Undepleted postmortem human blood proteins separated by gel electrophoresis [1-355 of 710]

This sample is blood from a person whose death was investigated for possible snake venom exposure. It was analysed without immunodepletion. Proteins were separated by gel electrophoresis, digested in-gel with trypsin, and identified by mass spectrometry against combined human and snake sequence databases.

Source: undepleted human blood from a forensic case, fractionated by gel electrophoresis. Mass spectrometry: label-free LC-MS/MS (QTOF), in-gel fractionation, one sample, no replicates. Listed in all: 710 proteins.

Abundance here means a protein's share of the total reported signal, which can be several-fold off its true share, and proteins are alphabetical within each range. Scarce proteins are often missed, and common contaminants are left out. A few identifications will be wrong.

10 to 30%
ALB [P02768].

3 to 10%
A2M [P01023]; C3 [P01024]; HBA1 [P69905]; HBB [P68871]; IGHG1 [P01857].

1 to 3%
APOA1 [P02647]; APOB [P04114]; C4A [P0C0L4]; CA1 [P00915]; FGB [P02675]; FGG [P02679]; SERPINA1 [P01009]; TF [P02787].

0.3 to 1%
ACTB [P60709]; APOE [P02649]; BLVRB [P30043]; CA2 [P00918]; CAT [P04040]; CFB [P00751]; CFH [P08603]; CP [P00450]; FN1 [P02751]; HBD [P02042]; HBG2 [P69892]; IGHA1 [P01876]; IGHG2 [P01859]; IGHG3 [P01860]; IGKV1-17 [P01599]; IGLC3/IGLC2 [P0DOY3]; IGLV3-21 [P80748]; ITIH2 [P19823]; ITIH4 [Q14624]; ORM1 [P02763]; PNP [P00491]; PRDX2 [P32119]; PRDX6 [P30041]; SERPINA3 [P01011]; SERPING1 [P05155]; SLC4A1 [P02730].

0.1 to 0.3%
A1BG [P04217]; ADH1B [P00325]; AGT [P01019]; ALAD [P13716]; ALDOA [P04075]; AMBP [P02760]; ANK1 [P16157]; APOA4 [P06727]; AZGP1 [P25311]; BPGM [P07738]; C1QC [P02747]; C1R [P00736]; C4BPA [P04003]; C5 [P01031]; CA3 [P07451]; CLU [P10909]; ENO1 [P06733]; F2 [P00734]; FGA [P02671]; GAPDH [P04406]; GC [P02774]; GDI2 [P50395]; GSN [P06396]; GSTO1 [P78417]; HPX [P02790]; HSP90AA1 [P07900]; IGHV3-72 [A0A0B4J1Y9]; IGHV3-74 [A0A0B4J1X5]; IGHV4-59/IGHV4-61/IGHV4-34/… [P01825].
IGKC [P01834]; IGKV2D-28/IGKV2-28 [P01615]; IGKV3-20 [P01619]; IGKV4-1 [P06312]; ITIH1 [P19827]; ITIH3 [Q06033]; LDHB [P07195]; MDH1 [P40925]; ORM2 [P19652]; PARK7 [Q99497]; PGK1 [P00558]; PLG [P00747]; PRDX1 [Q06830]; SELENBP1 [Q13228]; SERPINC1 [P01008]; SPTA1 [P02549]; SPTB [P11277]; TPI1 [P60174]; UBA1 [P22314]; VCP [P55072]; YWHAE [P62258].

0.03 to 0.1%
A0A087WZW8; ACLY [P53396]; ACTG2/ACTC1/ACTA2 [P63267]; ADH1A [P07327]; ADIPOQ [Q15848]; AFM [P43652]; AHCY [P23526]; AHSG [P02765]; AKR1A1 [P14550]; ALDH1A1 [P00352]; ALDH1L1 [O75891]; ALDOB [P05062]; ANXA1 [P04083]; AOX1 [Q06278]; APCS [P02743]; APEH [P13798]; APOD [P05090]; APOH [P02749]; APOL1 [O14791]; ARF1/ARF3 [P84077]; ARG1 [P05089]; ASS1 [P00966]; BLVRA [P53004]; C1QB [P02746]; C1S [P09871]; C4B [P0C0L5]; C7 [P10643].
C8G [P07360]; C9 [P02748]; CAND1 [Q86VP6]; CAPN1 [P07384]; CAPNS1 [P04632]; CBR1 [P16152]; CFI [P05156]; CKM [P06732]; CLIC1 [O00299]; COL6A3 [P12111]; CPN2 [P22792]; CTSD [P07339]; EIF5A/EIF5AL1 [P63241]; FAH [P16930]; FBP1 [P09467]; FCN3 [O75636]; GOT1 [P17174]; GRHPR [Q9UBQ7]; GSTP1 [P09211]; HP [P00738]; HPRT1 [P00492]; HSPA8 [P11142]; IDH1 [O75874]; IGHG4 [P01861]; IGHV1-2 [P23083]; IGHV5-51 [A0A0C4DH38]; IGLL5 [B9A064].
IGLV1-40 [P01703]; IGLV1-47 [P01700]; JCHAIN [P01591]; KNG1 [P01042]; LCP1 [P13796]; LDHA [P00338]; LRG1 [P02750]; LTF [P02788]; LUM [P51884]; LXN [Q9BS40]; NAPA [P54920]; NME2 [P22392]; PEBP1 [P30086]; PGAM1 [P18669]; PGD [P52209]; PGLYRP2 [Q96PD5]; PITHD1 [Q9GZP4]; PON1 [P27169]; PPIA [P62937]; PROS1 [P07225]; PRPS1 [P60891]; PSMA1 [P25786]; PSMA3 [P25788]; PSMA4 [P25789]; PSMA5 [P28066]; PSMA6 [P60900]; PSMA7 [O14818].
PSMB1 [P20618]; PSMB5 [P28074]; PSME1 [Q06323]; PTPA [Q15257]; RAN [P62826]; RNH1 [P13489]; RPIA [P49247]; SERPINB1 [P30740]; SERPINF1 [P36955]; SERPINF2 [P08697]; SRI [P30626]; ST13/ST13P5/ST13P4 [P50502]; TALDO1 [P37837]; TPM3 [P06753]; TTR [P02766]; VCL [P18206]; VTN [P04004]; VWF [P04275]; YWHAB [P31946]; YWHAZ [P63104].

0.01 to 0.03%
A0A087WYE1; ACO1 [P21399]; ACP1 [P24666]; ACTN1 [P12814]; ACY1 [Q03154]; ADH4 [P08319]; AK1 [P00568]; AKR1C3 [P42330]; ANXA2/ANXA2P2 [P07355]; ANXA3 [P12429]; ANXA5 [P08758]; ANXA7 [P20073]; APOM [O95445].
APRT [P07741]; ARHGDIA [P52565]; ARHGDIB [P52566]; ASL [P04424]; ATRN [O75882]; BHMT [Q93088]; C1QA [P02745]; C6 [P13671]; C8A [P07357]; C8B [P07358]; CALM2 [F8WBR5]; CAP1 [Q01518]; CAPZA1 [P52907].
CAPZA2 [P47755]; CAPZB [P47756]; CCS [O14618]; CD5L [O43866]; CFHR1 [Q03591]; CFL1 [P23528]; CLEC3B [P05452]; CNRIP1 [Q96F85]; COL18A1 [P39060]; CPN1 [P15169]; CPPED1 [Q9BRF8]; CRYL1 [Q9Y2S2]; CTSB [P07858].
DCXR [Q7Z4W1]; DDB1 [Q16531]; DDI2 [Q5TDH0]; EIF4A1 [P60842]; EPB41 [P11171]; ESD [P10768]; F12 [P00748]; FABP4 [P15090]; FH [P07954]; FLNA [P21333]; GCLC [P48506]; GFUS [Q13630]; GGCT [O75223].
GLO1 [Q04760]; GLOD4 [Q9HC38]; GLUL [P15104]; GP1BA [P07359]; GPD1 [P21695]; GPI [P06744]; GPX1 [P07203]; GSTA2/GSTA1/GSTA3 [P09210]; GSTM3 [P21266]; H1-2/H1-4 [P16403]; H1-5 [P16401]; HAGH [Q16775]; HEBP1 [Q9NRV9].
HMBS [P08397]; HPD [P32754]; HPR [P00739]; HRG [P04196]; HSPA1A [P08107]; HSPA4 [P34932]; IGHM [P01871]; IGHV1-69D [A0A0B4J2H0]; IGHV3-49 [A0A0A0MS15]; IGKV1-16 [P04430]; IGKV1-33/IGKV1D-33 [P01594]; IGKV1-39 [P01597]; IGKV1-5 [P01602].
IGKV2-24/IGKV2D-24 [A0A0C4DH68]; IGKV3D-7 [A0A0C4DH55]; IGLV1-51 [P01701]; IGLV2-11 [P01706]; IGLV3-10 [A0A075B6K4]; IGLV3-25 [P01717]; IGLV6-57 [P01721]; IGLV8-61 [A0A075B6I0]; KLKB1 [P03952]; KPNB1 [Q14974]; LAP3 [P28838]; LBP [P18428]; LCN2 [P80188].
LTA4H [P09960]; MB [P02144]; MCTS1 [Q9ULC4]; MPST [P25325]; MSN [P26038]; NAPRT [Q6XQN6]; NPEPPS [P55786]; NUDT5 [Q9UKK9]; OLA1 [Q9NTK5]; PA2G4 [Q9UQ80]; PAFAH1B3 [Q15102]; PAICS [P22234]; PGLS [O95336].
PGM1 [P36871]; PITPNA [Q00169]; PPIB [P23284]; PPP2R1A [P30153]; PSMA2 [P25787]; PSMB2 [P49721]; PSMB3 [P49720]; PSMB4 [P28070]; PSMD2 [Q13200]; PSMD6 [Q15008]; PSME2 [Q9UL46]; PTGR1 [Q14914]; PZP [P20742].
QDPR [P09417]; RAC1 [P63000]; RBP4 [P02753]; RSU1 [Q15404]; S100A9 [P06702]; SAA4 [P35542]; SERPINA6 [P08185]; SERPINB6 [P35237]; SERPIND1 [P05546]; SKP1 [P63208]; SLC2A1 [P11166]; SNCA [P37840]; SOD1 [P00441].
SORD [Q00796]; STIP1 [P31948]; STOM [P27105]; SULT2A1 [Q06520]; THBS1 [P07996]; TLN1 [Q9Y490]; TPP2 [P29144]; TSN [Q15631]; TXNL1 [O43396]; UBB [P68205]; UBE2K [P61086]; UBE2V2/UBE2V1 [Q15819]; UCHL3 [P15374].
UGP2 [Q16851]; USP14 [P54578]; USP15 [Q9Y4E8]; USP5 [P45974]; YWHAG [P61981]; YWHAH [Q04917]; YWHAQ [P27348].

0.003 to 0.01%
AKR7A3 [O95154]; COPS4 [Q9BT78]; COPS6 [Q7L5N1]; CYRIB [Q9NUQ9]; DERA [Q9Y315]; IGHV3-15 [A0A0B4J1V0]; OTUB1 [Q96FW1]; PCMT1 [P22061]; PPP2CA [P67775]; PSMD1 [Q99460]; PSMD11 [O00231]; SHBG [P04278]; TGFBI [Q15582]; TNC [P24821].

Albumin heads the list, followed by alpha-2-macroglobulin, hemoglobin chains, immunoglobulin G and complement C3, as expected for blood whose plasma proteins were not removed. Red cell components such as band 3, erythrocytic spectrins, carbonic anhydrase 1 and peroxiredoxin-2 sit alongside fibrinogen chains and transferrin.